**Rattus norvegicus Rpl23 Large ribosomal subunit protein uL14**

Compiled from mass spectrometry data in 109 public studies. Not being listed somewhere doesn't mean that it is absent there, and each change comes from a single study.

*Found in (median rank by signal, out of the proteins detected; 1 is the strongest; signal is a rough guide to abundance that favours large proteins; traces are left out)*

submandibular gland [no. 86 of 4700 (1 study)]
cultured neuronal cells [no. 160 of 6300 (1 study)]
INS-1E cells [no. 160 of 6300 (2 studies, 150 to 170)]
bone marrow mesenchymal stromal cells [no. 310 of 7300 (1 study)]
spleen [no. 240 of 2600 (1 study)]
prostate [no. 290 of 3900 (1 study)]
RCS cells [no. 280 of 3400 (1 study)]
glomerulus [no. 380 of 6200 (1 study)]
blood [no. 180 of 1400 (1 study)]
astrocytes [no. 240 of 2200 (2 studies, 210 to 260)]
atrial cardiomyocytes [no. 340 of 4400 (1 study)]
cortical neurons [no. 300 of 3300 (2 studies, 200 to 400)]
INS-1 cells [no. 370 of 5000 (1 study)]
lung [no. 380 of 5100 (3 studies, 370 to 480)]
INS-1 832/13 cells [no. 310 of 3200 (1 study)]
thymus [no. 340 of 3800 (1 study)]
biotube graft [no. 240 of 1600 (1 study)]
NR8383 cells [no. 380 of 3700 (2 studies, 170 to 600)]
kidney tubules [no. 500 of 5900 (1 study)]
testis [no. 370 of 3000 (4 studies, 270 to 430)]
skeletal muscle [no. 350 of 2600 (2 studies, 320 to 370)]
heart primordium [no. 600 of 7200 (1 study)]
primary hepatocytes [no. 350 of 2200 (1 study)]
ovary [no. 390 of 2400 (1 study)]
PC12 cells [no. 500 of 3600 (3 studies, 300 to 820)]
liver [no. 510 of 3300 (12 studies, middle half 390 to 670)]
kidney [no. 620 of 4000 (6 studies, 390 to 2400)]
primitive heart tube [no. 880 of 7100 (1 study)]
cardiomyocytes [no. 620 of 3500 (4 studies, 250 to 760)]
right atrium [no. 820 of 5700 (1 study)]
heart ventricle [no. 500 of 2100 (1 study)]
liver microtissues [no. 320 of 880 (1 study)]
periodontal ligament [no. 280 of 600 (1 study)]
cerebral cortex [no. 730 of 3900 (1 study)]
heart left ventricle [no. 690 of 3300 (4 studies, 400 to 1100)]
spinal cord [no. 900 of 5500 (4 studies, 520 to 2000)]
oligodendrocyte precursor cells [no. 730 of 3400 (1 study)]
medial prefrontal cortex [no. 840 of 4500 (1 study)]
cardiac fibroblasts [no. 670 of 2800 (1 study)]
left atrium [no. 980 of 5600 (1 study)]
lateral septum [no. 850 of 3800 (1 study)]
heart [no. 640 of 2100 (13 studies, middle half 560 to 960)]
left ventricle [no. 1000 of 5400 (1 study)]
cardiomyocyte-neuron co-culture [no. 720 of 2500 (1 study)]
muscle [no. 550 of 1400 (1 study)]
C6 cells [no. 480 of 1100 (2 studies, 250 to 720)]
retina [no. 400 of 690 (1 study)]
spermatids [no. 1000 of 4200 (1 study)]
nucleus accumbens [no. 1200 of 5900 (2 studies, 850 to 1600)]
hippocampus [no. 1000 of 4200 (10 studies, middle half 890 to 1400)]
Sertoli cells [no. 1100 of 4400 (1 study)]
right ventricle [no. 920 of 3200 (2 studies, 700 to 1200)]
colon [no. 720 of 1800 (1 study)]
NR8383 macrophages [no. 630 of 1300 (1 study)]
brain [no. 990 of 3000 (8 studies, middle half 860 to 1200)]
neurointermediate lobe of pituitary [no. 1600 of 7400 (2 studies, 1000 to 2100)]
ependymal cells [no. 630 of 1100 (1 study)]
spinal dorsal horn [no. 780 of 1700 (1 study)]
medial amygdala [no. 1300 of 4500 (1 study)]
spermatocytes [no. 1300 of 4300 (1 study)]
neocortex [no. 1100 of 3300 (1 study)]
R28 cells [no. 1300 of 4200 (1 study)]
trigeminal ganglion [no. 1700 of 4800 (1 study)]
frontal cortex [no. 1900 of 5800 (2 studies, 1400 to 2400)]
cochlea [no. 1100 of 2000 (1 study)]
cerebellum molecular layer [no. 2600 of 5100 (1 study)]
cerebellar white matter [no. 3300 of 4900 (1 study)]

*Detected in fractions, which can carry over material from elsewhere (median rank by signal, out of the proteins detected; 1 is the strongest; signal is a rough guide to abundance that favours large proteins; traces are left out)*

INS-1E cells, membranes [no. 120 of 9300 (1 study)]
liver, microsomes [no. 98 of 5400 (1 study)]
INS-1E cells, nucleus [no. 140 of 9300 (1 study)]
INS-1E cells, cytoplasm [no. 300 of 6800 (1 study)]
spermatids, manchette [no. 190 of 1700 (1 study)]
brain, synaptic vesicles [no. 480 of 3200 (1 study)]
cultured neuronal cells, culture medium [no. 500 of 2900 (1 study)]
hippocampus, synaptosomes [no. 540 of 2100 (1 study)]
L6 myoblasts, membranes [no. 1200 of 6200 (1 study)]
frontal cortex, synaptosomes [no. 2000 of 6700 (1 study)]

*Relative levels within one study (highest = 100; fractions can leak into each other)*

liver 100, spleen 63, testis 48, kidney 47, down to heart 27
liver 100, testis 74, kidney 58, brain 42
fractions of INS-1E cells: nucleus 100, membranes 71, whole 51, cytoplasm 38

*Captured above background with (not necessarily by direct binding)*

PDE3A1-mCherry pull-down vs mCherry alone [RFP-Trap pull-downs from neonatal rat ventricular myocytes]: 2.3-fold (n=3)

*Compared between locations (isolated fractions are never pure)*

brain vs liver [Rattus norvegicus]: 2.3-fold lower (n=3)
defect callus with scaffold vs contralateral bone, diabetic rats, 21 days [femoral bone tissue of rats]: 1.3-fold higher (n=4)
cytoplasm vs total lysate [Rattus norvegicus INS-1E cells]: 1.7-fold lower (n=3)
nucleus vs total lysate [Rattus norvegicus INS-1E cells]: 1.8-fold higher (n=3)
kidney vs liver [Rattus norvegicus]: 1.8-fold lower (n=3)
liver vs brain [Rattus norvegicus]: 3.4-fold higher (n=8, technical repeats)
skeletal muscle vs liver, both fresh frozen [Rattus norvegicus]: 3.3-fold lower (n=4)
skeletal muscle vs heart [Rattus norvegicus]: 2-fold higher (n=8, technical repeats)
testis vs liver, both fresh frozen [Rattus norvegicus]: 1.8-fold lower (n=4)